KPNB1 Importin subunit beta-1, Arabidopsis thaliana

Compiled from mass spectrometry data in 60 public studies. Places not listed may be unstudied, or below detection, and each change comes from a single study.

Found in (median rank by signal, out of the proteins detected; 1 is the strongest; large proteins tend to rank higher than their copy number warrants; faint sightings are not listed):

  root [#640 of 5700 (6 studies, 330 to 1400)]
  leaf epidermis (Arabidopsis thaliana with Fusarium graminearum) [#530 of 3600 (1 study)]
  leaf epidermis [#670 of 3700 (1 study)]
  cell suspension culture [#780 of 4800 (1 study)]
  whole plant [#930 of 4600 (5 studies, 610 to 1900)]
  seed [#940 of 4400 (2 studies, 700 to 1200)]
  leaf trichomes [#460 of 940 (1 study)]
  seedling [#1000 of 4300 (17 studies, middle half 790 to 1300)]
  cultured cells [#1100 of 3500 (3 studies, 490 to 1300)]
  leaf [#1000 of 2700 (12 studies, middle half 790 to 1400)]
  shoot [#1400 of 4400 (5 studies, 760 to 2300)]
  rosette [#1100 of 2500 (5 studies, 420 to 1400)]
  seedling (Arabidopsis thaliana with Actinacidiphila cocklensis) [#1200 of 2400 (1 study)]
  dry seed [#1400 of 2800 (1 study)]
  mature pollen [#1600 of 3700 (1 study)]
  seedling (Arabidopsis thaliana with Actinacidiphila bryophytorum) [#1400 of 2400 (1 study)]
  embryo [#1200 of 1900 (1 study)]

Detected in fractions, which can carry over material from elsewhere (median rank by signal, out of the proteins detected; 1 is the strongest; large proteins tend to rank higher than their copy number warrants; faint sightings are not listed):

  cotyledon, soluble fraction [#270 of 1800 (1 study)]
  chloroplasts [#410 of 3700 (1 study)]
  seed, polysomes [#540 of 5300 (1 study)]
  cell suspension culture, soluble fraction [#810 of 6000 (1 study)]
  seed, monosomes [#1000 of 6300 (1 study)]

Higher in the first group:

  iron deficiency vs control — rosette leaves of hydroponically grown Arabidopsis thaliana Col-0 plants — 1.8x (n=4)
  simultaneous copper and iron deficiency vs control — rosette leaves of hydroponically grown Arabidopsis thaliana Col-0 plants — 1.8x (n=4)
  96 h white light vs 0 h (etiolated) — whole seedlings of Arabidopsis thaliana Col-0 grown 3 days in the dark — 1.5x (n=3)
  150 mM NaCl for 2 days vs untreated, in Col-0 — seedlings of Arabidopsis thaliana Col-0 — 3.8x (n=3)
  proUBQ10::sfGFP-MfnG (OMY-producing) vs wild type — shoots of 14-day-old Arabidopsis thaliana seedlings grown on MS Gelzan plates — 1.6x (n=3)

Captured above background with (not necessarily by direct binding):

  SWP73B-YFP pull-down vs YFP-only control — anti-GFP pull-downs from three-week-old Arabidopsis thaliana plants — 3x (n=6)